## Homo sapiens NADH-ubiquinone oxidoreductase chain 3 (MT-ND3)

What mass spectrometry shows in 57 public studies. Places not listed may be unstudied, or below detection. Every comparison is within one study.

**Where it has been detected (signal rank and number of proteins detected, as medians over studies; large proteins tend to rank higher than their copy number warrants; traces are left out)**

* jejunal enteroids [#660 of 6700 (1 study)]
* left ventricle [#810 of 6200 (3 studies, 500 to 850)]
* jejunal mucosa [#930 of 6400 (1 study)]
* heart [#850 of 3100 (2 studies, 660 to 1000)]
* skeletal muscle [#1100 of 4200 (3 studies, 970 to 1200)]
* sperm [#1700 of 6300 (2 studies, 1300 to 2100)]
* jejunal enterocytes [#2000 of 6200 (1 study)]
* cholangiocytes [#2200 of 7500 (1 study)]
* neural stem cells [#2500 of 8400 (2 studies, 2400 to 2600)]
* heart left ventricle [#1900 of 3100 (3 studies, 690 to 4500)]
* Jurkat cells [#3200 of 8400 (3 studies, 2400 to 3800)]
* hepatocytes [#2400 of 4600 (2 studies, 2200 to 2600)]
* HepG2 cells [#3400 of 8000 (6 studies, 1100 to 5000)]
* Huh7 cells [#3700 of 9000 (2 studies, 2900 to 4600)]
* bronchial epithelial cells [#2500 of 3700 (1 study)]
* iPSC-derived neurons [#3900 of 8100 (3 studies, 500 to 5100)]
* A375 cells [#4200 of 8000 (3 studies, 2000 to 4400)]
* MCF7 cells [#4100 of 7600 (2 studies, 3300 to 5000)]
* iPSC-derived macrophages [#4700 of 9100 (1 study)]
* AGS cells [#4100 of 6500 (2 studies, 3300 to 4900)]
* induced pluripotent stem cells [#5000 of 8100 (3 studies, 4800 to 5400)]

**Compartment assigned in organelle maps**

* mitochondrion [NCI-H1568 cells, NCI-H2009 cells, MRC-5 cells, fibroblasts]
* mitochondrial membrane [HCC827 cells, MCF7 cells, NCI-H322 cells, U251 cells]

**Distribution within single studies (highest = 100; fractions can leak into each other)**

* HCC1419 cells 100, T47D cells 61, SUM149PT cells 57, CAL-51 cells 56, down to HCC38 cells 39
* hepatocytes 100, hepatic stellate cells 17, Kupffer cells 10, liver sinusoidal endothelial cells 9
* HepG2 cells 100, HLF cells 64, SNU-182 cells 56, HLE cells 55, down to PH5CH hepatocytes 29
* HepG2 cells 100, HLF cells 63, SNU-182 cells 56, HuH-1 cells 55, down to PH5CH cells 29
* fractions of MDA-MB-231 cells: motile vesicles 100, blebbisomes 84, large extracellular vesicles 36

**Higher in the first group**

* human CHLA-25 Ewing sarcoma cells with doxycycline-inducible EWSR1-ERG shRNA | doxycycline-induced EWSR1-ERG knockdown vs untreated | 1.6-fold (n=3)
* human neural stem cells differentiated in culture for 14 days vs human neural stem cells in culture | 14 days of differentiation (PBS) vs undifferentiated | 1.9-fold (n=3)
* adipocytes differentiated in culture from stromal vascular fraction cells of human subcutaneous adipose tissue | rosiglitazone vs solvent control | 3.8-fold (n=7)
* human HEK293T cells | abasic-modified miR-34a vs negative control siRNA | 1.6-fold (n=5)
* human KOLF2.1J iPSCs differentiated into neurons in culture | day 7 of neuronal differentiation vs undifferentiated iPSCs | 1.6-fold (n=5)
* human KOLF2.1J iPSCs differentiated into neurons in culture | day 14 of neuronal differentiation vs undifferentiated iPSCs | 1.9-fold (n=5)
* human KOLF2.1J iPSCs differentiated into neurons in culture | day 21 of neuronal differentiation vs undifferentiated iPSCs | 1.8-fold (n=5)
* human KOLF2.1J iPSCs differentiated into neurons in culture | day 28 of neuronal differentiation vs undifferentiated iPSCs | 1.5-fold (n=5)
* human Ff-I01 iPSCs differentiated into hepatocyte-like cells in 2D culture | day 13 of differentiation vs day 0 iPSCs | 2.4-fold (n=3)
* human Ff-I01 iPSCs differentiated into hepatocyte-like cells in 2D culture | day 17 of differentiation vs day 0 iPSCs | 3.1-fold (n=2)
* vastus lateralis skeletal muscle of adult women | long-term endurance training vs untrained, in women | 1.3-fold (n=8)

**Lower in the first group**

* human HAP1 wild-type cells | IFNγ vs untreated | 3.9-fold (n=3)
* left ventricular heart tissue of humans | Barth syndrome vs non-failing donors | 2.1-fold (n=13)
* human RD-ES Ewing sarcoma cells with doxycycline-inducible EWSR1-FLI1 shRNA | doxycycline-induced EWSR1-FLI1 knockdown vs untreated | 1.5-fold (n=3)
* human U251 glioblastoma cells under continuous temozolomide treatment | temozolomide for 21 days vs untreated | 2.2-fold (n=5)

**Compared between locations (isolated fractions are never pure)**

* extracellular vesicles isolated by density gradient from postmortem brain tissue of individuals with Alzheimer's disease | density fraction 7 (mitochondria-enriched EVs) vs fraction 4 (endo-lysosomal-enriched EVs) | 9.4-fold higher (n=8)
* Homo sapiens CD4+ T cells | membrane/organelle fraction vs cytosol, resting cells | 2.7-fold higher (n=3)
* Homo sapiens | hepatic stellate cells vs hepatocytes | 5.6-fold lower (n=3)
* Homo sapiens | HepG2 cells vs PH5CH hepatocytes | 3.4-fold higher (n=3)
* Homo sapiens | liver sinusoidal endothelial cells vs hepatocytes | 8.8-fold lower (n=3)
* extracellular vesicles from human MDA-MB-231 breast cancer cells | MoVes vs small EVs | quantified only in MoVes (n=3)
* human neural stem cells | nucleus vs whole cell input | 2-fold lower (n=4)